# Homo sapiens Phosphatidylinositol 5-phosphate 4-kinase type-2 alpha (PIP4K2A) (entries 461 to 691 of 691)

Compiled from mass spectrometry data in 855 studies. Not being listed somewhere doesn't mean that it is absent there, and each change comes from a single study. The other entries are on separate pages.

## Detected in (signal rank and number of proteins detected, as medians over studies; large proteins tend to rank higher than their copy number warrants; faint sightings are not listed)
- fibroblasts (Homo sapiens with human cytomegalovirus) — no. 3900 of 6600 (1 study)
- proximal tubular epithelial cells — no. 3900 of 6400 (1 study)
- HFF-1 cells (Homo sapiens with Human betaherpesvirus 5) — no. 3500 of 5100 (1 study)
- OCI-Ly1 cells — no. 4300 of 7900 (1 study)
- pancreatic stroma — no. 3600 of 5300 (1 study)
- LS180 cells — no. 5100 of 11000 (1 study)
- A549-ACE2 cells — no. 3700 of 5700 (2 studies, 3500 to 3900)
- soleus muscle — no. 3800 of 5800 (1 study)
- MCF7 and T47D cells — no. 4300 of 7400 (1 study)
- pericytes — no. 4000 of 6500 (1 study)
- NALM-6 cells — no. 4500 of 8100 (1 study)
- left ventricle — no. 4100 of 6700 (2 studies, 3400 to 4700)
- Ishikawa cells — no. 4100 of 6800 (1 study)
- colorectal cancer organoids — no. 4000 of 6300 (2 studies, 3900 to 4100)
- stem cell-derived cerebral organoids — no. 3700 of 5600 (1 study)
- embryonic stem cells — no. 4500 of 8100 (4 studies, 3700 to 5400)
- fibroblasts (Homo sapiens with Human betaherpesvirus 5) — no. 4200 of 6900 (1 study)
- pericytes (Homo sapiens with Severe acute respiratory syndrome coronavirus 2) — no. 4100 of 6500 (1 study)
- brain organoids (Homo sapiens with Oropouche virus) — no. 3700 of 5200 (1 study)
- pericytes (Homo sapiens with Human immunodeficiency virus 1 with Severe acute respiratory syndrome coronavirus 2) — no. 4100 of 6500 (1 study)
- MIA PaCa-2 cells — no. 4200 of 6800 (3 studies, 2800 to 5200)
- A375 cells — no. 4600 of 8000 (4 studies, 2800 to 5500)
- renal proximal tubular epithelial cells (Homo sapiens with BK polyomavirus) — no. 4400 of 7500 (1 study)
- renal proximal tubular epithelial cells — no. 4400 of 7500 (1 study)
- HUVEC-CS cells — no. 3900 of 5900 (1 study)
- ovarian clear cell carcinoma cells — no. 4000 of 6100 (1 study)
- patient-derived tumoroids — no. 4200 of 6600 (1 study)
- MDA-MB-231-LM2 cells — no. 3800 of 5600 (1 study)
- MCF10A cells — no. 4400 of 7300 (4 studies, 4100 to 5600)
- mammary xenograft tumor (Homo sapiens with Mus musculus) — no. 4700 of 8300 (1 study)
- SKOV3-IP1 cells — no. 4100 of 6300 (1 study)
- synovial membrane — no. 4300 of 7000 (1 study)
- A549-hACE2 cells (Homo sapiens with Severe acute respiratory syndrome coronavirus 2) — no. 4200 of 6700 (1 study)
- N/TERT-1 keratinocytes — no. 4300 of 6900 (1 study)
- iPSC-derived dopaminergic neurons — no. 4900 of 8800 (1 study)
- ARPE-19 cells — no. 4800 of 8300 (1 study)
- LS1034 cells — no. 4700 of 7900 (1 study)
- A549-hACE2 cells — no. 4300 of 6700 (1 study)
- jejunal enteroids — no. 4300 of 6700 (1 study)
- testis — no. 4000 of 5700 (1 study)
- cholangiocytes — no. 4600 of 7500 (1 study)
- OV81.2 cells — no. 4500 of 7200 (1 study)
- skin tumor — no. 4300 of 6500 (1 study)
- HAP1 cells — no. 4500 of 7100 (8 studies, middle half 3800 to 4700)
- A2780 cells — no. 4700 of 7600 (2 studies, 4500 to 4800)
- GSC456 glioblastoma stem cells — no. 4600 of 7000 (1 study)
- NCI-H929 cells — no. 5100 of 8500 (1 study)
- SW1990 cells — no. 4600 of 7000 (1 study)
- exocrine pancreas — no. 4600 of 6700 (1 study)
- SU.86.86 cells — no. 5000 of 7900 (1 study)
- fibroblasts (Homo sapiens with Murine respirovirus) — no. 4900 of 7300 (1 study)
- KBM-7 cells — no. 5000 of 7500 (1 study)
- prostate cancer cells — no. 5700 of 9600 (1 study)
- colon organoids — no. 5000 of 7400 (1 study)
- cultured cancer cells — no. 5300 of 8300 (1 study)
- COR-L24 cells — no. 5400 of 8500 (1 study)
- hippocampal graft (Homo sapiens with Mus musculus) — no. 5200 of 7600 (1 study)
- Merkel cell carcinoma xenograft tumor (Homo sapiens with Mus musculus) — no. 6300 of 11000 (1 study)
- MDA-MB-468 cells — no. 6400 of 11000 (1 study)

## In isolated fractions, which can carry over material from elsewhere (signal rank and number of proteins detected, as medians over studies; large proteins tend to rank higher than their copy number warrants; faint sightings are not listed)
- brain white matter, myelin — no. 140 of 4600 (1 study)
- spinal cord, synaptoneurosomes — no. 180 of 5500 (1 study)
- red blood cells, membranes — no. 76 of 770 (2 studies, 73 to 80)
- red blood cells, membrane vesicles — no. 57 of 410 (1 study)
- 786-O cells, extracellular vesicles — no. 140 of 690 (1 study)
- blood plasma, depleted of abundant proteins — no. 270 of 2200 (3 studies, 99 to 320)
- white matter, extracellular vesicles — no. 380 of 3500 (1 study)
- hemodialysis filter membrane eluate, eluate — no. 240 of 1000 (1 study)
- platelets, extracellular vesicles — no. 210 of 810 (1 study)
- K562 cells, extracellular vesicles — no. 260 of 1200 (1 study)
- Jurkat cells, extracellular vesicles — no. 500 of 4100 (2 studies, 290 to 700)
- blood, depleted of abundant proteins — no. 210 of 710 (1 study)
- platelets, secretome — no. 360 of 1900 (1 study)
- MDA-MB-231 cells, extracellular vesicles — no. 460 of 2000 (1 study)
- blood plasma, extracellular vesicles — no. 460 of 2000 (2 studies, 350 to 580)
- brain, sarkosyl-insoluble fraction — no. 520 of 2500 (1 study)
- foreskin fibroblasts, nucleus — no. 830 of 4500 (1 study)
- angular gyrus, Sarkosyl-soluble fraction — no. 840 of 4000 (1 study)
- cerebral cortex, synaptoneurosomes — no. 1000 of 5400 (1 study)
- foreskin fibroblasts, cytoplasm — no. 1100 of 5900 (1 study)
- K562 cells, mitochondria insoluble fraction — no. 760 of 2700 (1 study)
- angular gyrus, sarkosyl-insoluble fraction — no. 1400 of 7500 (1 study)
- retina, lysis buffer extract — no. 1100 of 4400 (1 study)
- iPSC-derived astrocytes, extracellular vesicles — no. 1000 of 3600 (1 study)
- retina, RIPA buffer extract — no. 1200 of 4600 (1 study)
- LAPC-4 cells, extracellular vesicles — no. 1400 of 5600 (1 study)
- engineered vascular tissue, ECM-enriched extract (guanidine) — no. 1800 of 7800 (1 study)
- metastatic melanoma tissue, extracellular vesicles — no. 1700 of 6000 (1 study)
- engineered vascular tissue, soluble extract — no. 2300 of 8100 (1 study)

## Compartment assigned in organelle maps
- plasma membrane — MRC-5 cells, HFFF2 cells, fibroblasts, THP-1 cells
- cytoplasm — MRC-5 cells, fibroblasts

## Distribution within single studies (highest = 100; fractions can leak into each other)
- kidney cancer cell lines 100, haematopoietic and lymphoid cancer cell lines 75, autonomic ganglia cancer cell lines 75, thyroid cancer cells 51, down to prostate cancer cell lines 17
- MCF7 cells 100, BT-549 cells 71, HCC70 cells 64, HCC1954 cells 49, down to SK-BR-3 cells 33
- MCF7 cells 100, MDA-MB-157 cells 69, BT-20 cells 68, HCC1143 cells 58, down to T47D cells 38
- BT-549 cells 100, MDA-MB-231 cells 89, SUM185PE cells 71, HCC2157 cells 70, down to MDA-MB-468 cells 48
- Kupffer cells 100, hepatic stellate cells 15, liver sinusoidal endothelial cells 7
- foreskin fibroblasts 100, induced pluripotent stem cells 65, embryoid bodies 56
- induced pluripotent stem cells 100, HT-29 cells 65, RKO cells 27
- foreskin fibroblasts 100, embryonic stem cells 62, embryoid bodies 56
- foreskin fibroblasts 100, embryoid bodies 95, embryonic stem cells 43
- SET-2 cells 100, SD-1 cells 87, KG-1a cells 84, HEL92.1.7 cells 81, down to PLB-985 cells 18
- SK-MEL-1 cells 100, SH-4 cells 93, RPMI-7951 cells 58, G-361 cells 55, down to A375 cells 38
- fractions of trophectoderm stem cells: extracellular vesicles 100, whole 23
- Jurkat cells 100, SK-N-AS cells 42, HEK293T cells 34, CAL-33 cells 24
- stromal vascular fraction 100, white adipose tissue 44, adipocytes 26
- SNU-387 cells 100, HLF cells 65, HLE cells 65, HepG2 cells 59, down to HuH-6 cells 22
- K562 cells 100, Jurkat cells 89, SK-MEL-2 cells 74, LPS141 cells 46, down to NCI-H2030 cells 18
- Jurkat cells 100, HepG2 cells 71, U2OS cells 55, K562 cells 46, down to MCF7 cells 5
- SNU-387 cells 100, HLF cells 65, HLE cells 64, HepG2 cells 59, down to PH5CH-LTm cells 21
- MOLM-16 cells 100, K562 cells 67, NOMO-1 cells 44
- fractions of HEK293T cells: whole 100, microsomes 57, SEC61b-positive ER membrane vesicles 33

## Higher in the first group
- ascending colon biopsies from pediatric patients; ulcerative colitis affected area vs control: 2.1-fold (n=30)
- human ASC/TERT1 adipose-derived mesenchymal stem cells carrying an empty vector; osteogenic induction for 14 days vs growth medium (day 0), mock control cells: 1.6-fold (n=3)
- primary human brain microvascular endothelial cells; paraquat (100 µM, 24 h) vs untreated: 2.5-fold (n=3)
- human BT-549 breast cancer cells vs human MCF-10A breast epithelial cells; BT-549 triple-negative breast cancer cells vs non-tumorigenic MCF-10A cells: 12-fold (n=9)
- human Calu-3 cells; SARS-CoV-2 infection (24 h) vs mock: 1.4-fold (n=3)
- human CHLA-10 Ewing sarcoma cells with doxycycline-inducible EWSR1-FLI1 shRNA; doxycycline-induced EWSR1-FLI1 knockdown vs untreated: 1.6-fold (n=3)
- 10-week cortical organoids differentiated from human induced pluripotent stem cells vs human induced pluripotent stem cells (UCLiOO017-A-1 line); cortical organoids (IDMA medium) vs undifferentiated iPSCs: 2.5-fold (n=3)
- 10-week cortical organoids differentiated from human induced pluripotent stem cells vs human induced pluripotent stem cells (UCLiOO017-A-1 line); cortical organoids (BrainPhys medium) vs undifferentiated iPSCs: 2.1-fold (n=3)
- human neural stem cells differentiated in culture for 14 days vs human neural stem cells in culture; 14 days of differentiation (PBS) vs undifferentiated: 1.9-fold (n=3)
- embryoid bodies differentiated from human HS980 embryonic stem cells vs human HS980 embryonic stem cells; embryoid body differentiation vs undifferentiated stem cells: 2.1-fold (n=3)
- FACS-sorted erythroid cells from in vitro differentiation of human CD34+ hematopoietic stem and progenitor cells; orthochromatic stage vs polychromatophilic stage: 1.6-fold (n=4)
- esophageal biopsies from humans; Barrett's esophagus vs normal esophagus: 1.6-fold (n=5)
- patient-derived GNS166 glioma stem cells cultured as adherent neural stem cell cultures; 5 µM FRB44 vs untreated: 2.1-fold (n=4)
- patient-derived GNS166 glioma stem cells cultured as adherent neural stem cell cultures; 5 µM FRB56 vs untreated: 2.3-fold (n=4)
- human HCC827 lung adenocarcinoma cells; gefitinib-resistant HCC827/GR vs parental HCC827: 1.6-fold (n=3)
- human HCT116 colorectal cancer cells; BRG1 knockout after 8 months vs early time point: 1.9-fold (n=2)
- human HEK293 wild-type cells; hypoxia (1% O2, 1 week) vs normoxia (21% O2): 1.6-fold (n=3)
- extracellular vesicles from human HEK-293T cells; TSPAN2 overexpression vs CD63 overexpression: 1.8-fold (n=3)
- AIFM1 complex size-exclusion fractions (100-200 kDa) of lysates from human HEK293T cells; AIFM1 knockout vs wild type: quantified only in AIFM1 KO (n=4)
- human HT-29 colorectal adenocarcinoma cells; 25 µM mitragynine (24 h) vs DMSO vehicle: 1.6-fold (n=5)
- serum-free conditioned medium of human HTB94 chondrosarcoma cells; ADAM15 siRNA knockdown vs non-targeting control siRNA: 1.9-fold (n=3)
- human imBMEP-A immortalized bone marrow erythroid progenitor cells; day 7 vs day 0 of differentiation: 1.8-fold (n=8)
- NP-40-insoluble fraction of human IMR90 lung fibroblasts; replicative senescent vs proliferative, both ATP-supplemented: 1.5-fold (n=4)
- human hiPSC-derived Ngn2-induced neurons vs human hiPSCs; Ngn2-induced neurons (18 days) vs hiPSCs: 3.8-fold (n=2)
- H9 human embryonic stem cells differentiating into induced neurons by NGN2 induction; day 12 vs day 0 of neuronal differentiation: 1.4-fold (n=2)
- human iPSC-derived NGN2-induced glial-free excitatory neurons (igNeurons) differentiated from iPSCs; day 40 neurons vs undifferentiated iPSCs: 3-fold (n=3)
- human iPSC-derived cells carrying doxycycline-inducible NGN2, cultured feeder-free; day 7 of neuronal induction vs undifferentiated iPSCs: 1.7-fold (n=3)
- human iPSC-derived cells carrying doxycycline-inducible NGN2, cultured feeder-free; day 14 of neuronal induction vs undifferentiated iPSCs: 2-fold (n=3)
- human induced pluripotent stem cells differentiated into keratinocytes in culture; day 17 of differentiation vs day 0: 2.9-fold (n=5)
- human KOLF2.1J iPSCs differentiated into neurons in culture; day 21 of neuronal differentiation vs undifferentiated iPSCs: 1.7-fold (n=5)
- human KOLF2.1J iPSCs differentiated into neurons in culture; day 28 of neuronal differentiation vs undifferentiated iPSCs: 1.7-fold (n=5)
- formalin-fixed paraffin-embedded liver tissue from patients with hepatocellular carcinoma; lymphocyte-rich hepatocellular carcinoma vs adjacent normal tissue: 2-fold (n=13)
- surgically resected lung tissue from lung adenocarcinoma patients; lung adenocarcinoma vs matched adjacent normal lung: 12-fold (n=22)
- human MDA-MB-231 breast cancer cells; palbociclib (7 days) vs DMSO, in serum-containing medium: 1.5-fold (n=2)
- human MDA-MB-231 breast cancer cells; palbociclib (7 days) vs DMSO, serum-free medium for the last 24 h: 1.4-fold (n=3)
- human MDA-MB-231 breast cancer cells vs human MCF-10A breast epithelial cells; MDA-MB-231 triple-negative breast cancer cells vs non-tumorigenic MCF-10A cells: 9.2-fold (n=9)
- human MDA-MB-231 triple-negative breast cancer cells; radioresistant vs parental (radiosensitive): 1.9-fold (n=3)
- human iPSC-derived patterned motor neurons; differentiation time point 10 vs time point 1: 4.8-fold (n=2)
- conditioned medium of immortalized Duchenne muscular dystrophy human myotubes; SETDB1 knockdown vs control siRNA, both with TGFb1: quantified only in siSETDB1 + TGFb (n=3)
- human NB1 neuroblastoma cells; ALKAL2 (24 h) vs untreated: 1.4-fold (n=2)
- human PaTu-8902 pancreatic cancer cells; 5 uM brequinar (7 days) vs DMSO: 1.6-fold (n=3)
- human PC3 prostate cancer cells vs human RWPE-1 benign prostate epithelial cells; PC3 prostate cancer cells vs benign RWPE-1 cells, both in MEM: 2-fold (n=3)
- human ReNcell neural stem cells differentiated into neurons; day 3 vs day 0 of neuronal induction, 2D culture: 1.4-fold (n=2)
- human ReNcell neural stem cells differentiated into neurons; day 8 vs day 0 of neuronal induction, 2D culture: 1.4-fold (n=2)
- human ReNcell neural stem cells differentiated into neurons; day 18 vs day 0 of neuronal induction, 2D culture: 1.5-fold (n=2)
- human ReNcell neural stem cells differentiated into neurons; day 3 vs day 0 of neuronal induction, 3D culture: 1.3-fold (n=2)
- human ReNcell neural stem cells differentiated into neurons; day 8 vs day 0 of neuronal induction, 3D culture: 1.4-fold (n=2)
- human RPE1 cells arrested in G1 with palbociclib; palbociclib 6 days vs 2 days: 1.3-fold (n=3)
- human SH-SY5Y neuroblastoma cells; differentiated vs undifferentiated, wild type: 1.9-fold (n=3)
- human SH-SY5Y neuroblastoma cells; differentiation for 10 days vs undifferentiated, wild type: 1.9-fold (n=3)
- full-thickness skin biopsies from leg wounds of healthy older adults; 2 days after wounding vs 1 day after wounding: 1.7-fold (n=14)
- full-thickness skin biopsies from leg wounds of healthy older adults; 7 days after wounding vs 1 day after wounding: 1.7-fold (n=14)
- sonicate fluid from arthroplasty components removed at revision surgery from people; periprosthetic joint infection vs non-infectious arthroplasty failure: 2.2-fold (n=24)
- human pluripotent stem cells differentiating into cerebral organoids; 8 days vs 0 min of differentiation: 1.3-fold (n=4)
- human SW620 colorectal adenocarcinoma cells vs human SW480 colorectal adenocarcinoma cells; SW620 vs SW480 cells: 1.7-fold (n=3)
- culture supernatant of human THP-1 cells; TNF plus cycloheximide (4 h) vs before treatment: 2.5-fold (n=4)
- tissue-engineered human veins; reconditioning with whole blood vs decellularized: 2.2-fold (n=15)

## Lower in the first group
- human A549 cells; NS1 G184R vs NS1 G184 virus (dsRNA-binding mutant, F103/M106 background): quantified only in dsRBD mutant FM G184 (n=6)
- adrenal gland tissue from children; adrenocortical tumour vs normal adrenal tissue: 1.9-fold (n=32)
- primary B cells isolated from human peripheral blood and cultured; EBV infection (2 days) vs uninfected: 1.6-fold (n=3)
- primary B cells isolated from human peripheral blood and cultured; EBV infection (4 days) vs uninfected: 2-fold (n=3)
- primary B cells isolated from human peripheral blood and cultured; EBV infection (7 days) vs uninfected: 1.8-fold (n=3)
- primary B cells isolated from human peripheral blood and cultured; EBV infection (14 days) vs uninfected: 1.5-fold (n=3)
- primary B cells isolated from human peripheral blood and cultured; EBV infection (28 days) vs uninfected: 1.3-fold (n=3)
- primary normal human bronchial epithelial cells (NHBE) grown in culture; SARS-CoV-2 infection vs mock, both vehicle-treated: 1.5-fold (n=6)
- human CRL-1620 brain cancer cells; Plasmax vs EMEM culture medium: 2.4-fold (n=3)
- adipocytes differentiated in culture from stromal vascular fraction cells of human subcutaneous adipose tissue; rosiglitazone vs solvent control: 2-fold (n=7)
- laser-microdissected epithelial cells from human fallopian tube lesions and high-grade serous carcinoma; invasive carcinoma vs FOXJ1-negative epithelium: 1.6-fold (n=6)
- human HMC3 microglial cells; Torin2 (24 h) vs DMSO: 1.8-fold (n=3)
- H9 human embryonic stem cells differentiating into induced neurons by NGN2 induction; day 1 vs day 0 of neuronal differentiation: 1.4-fold (n=2)
- H9 human embryonic stem cells differentiating into induced neurons by NGN2 induction; day 2 vs day 0 of neuronal differentiation: 1.3-fold (n=2)
- human induced pluripotent stem cells 201B7 vs human dermal fibroblasts HDF1388 in culture; iPSC 201B7 vs parental dermal fibroblasts: 2.2-fold (n=3)
- human induced pluripotent stem cells differentiated into keratinocytes in culture; passage 0 vs day 17 of differentiation: 1.9-fold (n=5)
- human NGN3-inducible iPSC-derived neurons (NGN3m line) differentiated in culture; day 3 vs day 0 of doxycycline-induced NGN3 differentiation: 1.7-fold (n=3)
- human Ff-I01 iPSCs differentiated into hepatocyte-like cells in 2D culture; day 4 of differentiation vs day 0 iPSCs: 2.5-fold (n=2)
- human Ff-I01 iPSCs differentiated into hepatocyte-like cells in 2D culture; day 7 of differentiation vs day 0 iPSCs: 2.1-fold (n=3)
- human Ff-I01 iPSCs differentiated into hepatocyte-like cells in 2D culture; day 9 of differentiation vs day 0 iPSCs: 1.7-fold (n=3)
- human K029A melanoma cells; chronic BRAF-inhibitor resistant vs parental, both DMSO-treated: 7.3-fold (n=3)
- human MCF7 breast cancer cells; tamoxifen-resistant (TAMR) vs parental, both serum-starved and unstimulated: 1.8-fold (n=3)
- monocyte-derived myeloid cells from healthy human blood donors; CAF-induced MDSC vs immature dendritic cells: 1.7-fold (n=3)
- human NB1 neuroblastoma cells; ALKAL2 with lorlatinib vs ALKAL2 alone, 24 h: 1.3-fold (n=2)
- human PC-3 prostate cancer cells; long-term zinc treatment vs untreated: 2.3-fold (n=3)
- hemoglobin-depleted erythrocyte ghosts from human donor blood; blood frozen at -80 °C for 21 days vs fresh, ghosts: 19-fold (n=3)
- erythrocyte membrane vesicles extruded from ghosts of human donor erythrocytes; blood frozen at -80 °C for 21 days vs fresh, extruded vesicles: 39-fold (n=3)
- erythrocyte membrane vesicles from human donor erythrocytes, purified by ultracentrifugation on a citrate cushion; blood frozen at -80 °C for 21 days vs fresh, ultracentrifuged vesicles: 25-fold (n=3)
- in vitro stimulated primary human T cells; chronic vs acute stimulation at day 8: 2.3-fold (n=3)
- laser-microdissected formalin-fixed post-mortem human brain tissue; MS chronic inactive lesion vs control white matter: 11-fold (n=3)
- laser-microdissected formalin-fixed post-mortem human brain tissue; MS chronic inactive lesion vs MS periplaque white matter: 13-fold (n=3)

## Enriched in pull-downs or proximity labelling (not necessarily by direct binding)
- anti-FLAG pull-downs from human HEK293 cells; 3xFLAG-UBE2H WT pull-down vs mock: 5.4-fold (n=3)
- XO44 probe pull-downs from human MV4-11 cells; 1 µM XO44 probe vs no probe (DMSO only): 3.7-fold (n=2)

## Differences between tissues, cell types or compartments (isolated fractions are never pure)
- Homo sapiens A549 cells; late vs early endosomes, infected without amphotericin B: 2-fold lower (n=3)
- Homo sapiens; primary adipocytes vs stromal vascular fraction: 3.9-fold lower (n=7)
- guanidine-HCl extracts of thoracic aortic aneurysm tissue from patients; anion exchange early peak vs protein extract: 2.4-fold higher (n=3)
- archival FFPE triple-negative breast cancer tissue, laser-microdissected cellular neighborhoods; immune-enriched vs tumor-enriched cellular neighborhood: 2.6-fold higher (n=4)
- Homo sapiens CD4+ T cells; nucleus vs cytosol, resting cells: 1.6-fold lower (n=3)
- Homo sapiens CD4+ T cells; membrane/organelle fraction vs cytosol, resting cells: 1.6-fold lower (n=3)
- Homo sapiens; CD8+ T cells vs B cells: 2.9-fold higher (n=4)
- cortical brain tissue of healthy adult humans; isolated cerebral vessels vs bulk cortical tissue: 4-fold lower (n=4)
- Homo sapiens; cultured fibroblasts vs cultured keratinocytes: 2.5-fold higher (n=5)
- laser-microdissected epithelial cells from human fallopian tube lesions and high-grade serous carcinoma; FOXJ1-positive vs FOXJ1-negative epithelium: 1.5-fold lower (n=25)
- Homo sapiens; fibroblasts vs iPSCs: 1.5-fold higher (n=3)
- Homo sapiens; foreskin fibroblasts vs H9 embryonic stem cells: 1.6-fold higher (n=3)
- Homo sapiens; foreskin fibroblasts vs HS980 embryonic stem cells: 2.3-fold higher (n=3)
- Homo sapiens foreskin fibroblasts; nuclear vs cytoplasmic fraction, mock-infected: 1.6-fold higher (n=3)
- Homo sapiens; HCT116 vs HCT15 cells, both with BSA vehicle: 1.8-fold higher (n=6)
- Homo sapiens HEK293F cells; nuclear fraction vs cytoplasmic fraction: 1.6-fold lower (n=4)
- human HEK293T cells expressing cleavable epitope-tagged SEC61b; microsomes vs cell lysate: 1.8-fold lower (n=3)
- Homo sapiens; HepG2 cells vs PH5CH hepatocytes: 2.4-fold higher (n=3)
- Homo sapiens; HLE cells vs PH5CH hepatocytes: 2.6-fold higher (n=3)
- Homo sapiens; HT-29 cells vs iPSCs: 1.5-fold lower (n=3)
- Homo sapiens; hiPS cells vs HEK293 cells, both carrying inducible KRAB-dCas9: 3.8-fold higher (n=3)
- Homo sapiens; monocytes vs CD8+ T cells: 4.1-fold lower (n=4)
- human neural stem cells; nucleus vs cytosol: 1.8-fold lower (n=4)
- Homo sapiens; hSYN1::dTomato+ neurons vs SOX2::EGFP+ progenitors at day 40: 1.5-fold higher (n=3)
- Homo sapiens; hSYN1::dTomato+ neurons vs SOX2::EGFP+ progenitors at day 60: 1.3-fold higher (n=3)
- Homo sapiens; stroma vs tumor epithelium: 2.6-fold higher (n=15)
- Homo sapiens; RKO cells vs iPSCs: 3.7-fold lower (n=3)
- Homo sapiens trophectoderm stem cells; extracellular vesicles vs whole cell lysate: 4.6-fold higher (n=6)
- Homo sapiens; whole adipose tissue vs stromal vascular fraction: 2.2-fold lower (n=7)
- laser-microdissected formalin-fixed post-mortem human brain tissue; white matter vs cortex in control brain: 4.6-fold higher (n=3)

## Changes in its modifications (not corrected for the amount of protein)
- T3 phosphorylation (P48426): human HCT116 cells; Salmonella infection (30 min) vs uninfected: 1.9-fold lower (n=3)